# srmB (ATP-dependent RNA helicase SrmB), Escherichia coli [P21507]

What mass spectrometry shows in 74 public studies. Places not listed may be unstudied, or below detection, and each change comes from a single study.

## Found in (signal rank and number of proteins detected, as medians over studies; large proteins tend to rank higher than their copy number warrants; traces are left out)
* cultured cells (Escherichia coli with Escherichia virus T7)	no. 300 of 2700 (1 study)
* cultured cells (Escherichia coli with Piromyces finnis)	no. 440 of 1600 (1 study)
* biofilm	no. 550 of 2100 (2 studies, 420 to 690)
* cultured cells (Escherichia coli with Escherichia phage hildybeyeler)	no. 640 of 2400 (1 study)
* cultured cells	no. 550 of 1700 (63 studies, middle half 450 to 640)
* cultured cells (Escherichia coli with Eggerthella lenta)	no. 580 of 1300 (1 study)
* SNU-C5 cells (Homo sapiens with Escherichia coli)	no. 5800 of 9100 (1 study)

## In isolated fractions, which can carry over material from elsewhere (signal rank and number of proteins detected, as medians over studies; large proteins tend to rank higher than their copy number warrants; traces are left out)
* cultured cells, 40S particles	no. 58 of 1000 (1 study)
* cultured cells, 30S ribosomal particles	no. 81 of 1000 (1 study)
* cultured cells, 50S ribosomal subunits	no. 73 of 560 (1 study)
* cultured cells, OOPS interphase	no. 140 of 1100 (1 study)
* cultured cells, 50S ribosomal particles	no. 130 of 860 (1 study)
* cultured cells, membrane vesicles, gradient fraction 2	no. 120 of 760 (1 study)
* cultured cells, membrane vesicles, gradient fraction 10	no. 160 of 1100 (1 study)
* cultured cells, membrane vesicles	no. 190 of 1500 (1 study)
* cultured cells, membrane vesicles, gradient fraction 8	no. 260 of 2000 (1 study)
* cultured cells, ribosomes	no. 150 of 660 (1 study)
* cultured cells, membrane vesicles, gradient fraction 11	no. 270 of 1900 (1 study)
* cultured cells, insoluble fraction	no. 210 of 1100 (1 study)
* cultured cells, 20S particles	no. 240 of 1100 (1 study)
* cultured cells, membrane vesicles, gradient fraction 7	no. 360 of 2000 (1 study)
* cultured cells, membranes	no. 400 of 2000 (1 study)
* cultured cells, soluble high molecular weight fraction	no. 400 of 1800 (1 study)
* cultured cells, membrane vesicles, gradient fraction 3	no. 420 of 1600 (1 study)
* cultured cells, membrane vesicles, gradient fraction 6	no. 480 of 2000 (1 study)
* cultured cells, protein aggregates	no. 560 of 2400 (1 study)
* cultured cells, membrane vesicles, gradient fraction 5	no. 560 of 2000 (1 study)
* cultured cells, membrane vesicles, gradient fraction 4	no. 590 of 2000 (1 study)

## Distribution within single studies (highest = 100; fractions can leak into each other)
* fractions of cultured cells: membrane vesicles, gradient fraction 2 100, membrane vesicles 84, membrane vesicles, gradient fraction 10 77, membrane vesicles, gradient fraction 8 76, down to membrane vesicles, gradient fraction 4 38

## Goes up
* 40S particles vs 50S particles, both in rneΔMTS strain, in 40S particles from sucrose gradients of Escherichia coli K-12 cells vs 50S ribosomal particles from sucrose gradients of Escherichia coli K-12 cells: 3.2x (n=4)
* nitroxoline-resistant mutant M7 vs wild type, in Escherichia coli ATCC 25922 grown to early stationary phase in Mueller-Hinton broth: 1.9x (n=4)

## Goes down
* 20S particles vs 30S particles, both in rneΔMTS strain, in 20S particles from sucrose gradients of Escherichia coli K-12 cells vs 30S ribosomal particles from sucrose gradients of Escherichia coli K-12 cells: 12x (n=3)